# Neurospora crassa NCU06242, Lectin family integral membrane protein

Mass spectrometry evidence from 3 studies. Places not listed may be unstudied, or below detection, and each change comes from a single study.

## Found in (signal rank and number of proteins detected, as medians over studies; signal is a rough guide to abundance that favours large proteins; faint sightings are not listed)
- mycelium — #890 of 3600 (1 study)
- conidia — #1000 of 3600 (1 study)
- cultured cells — #1300 of 3200 (2 studies, 1100 to 1500)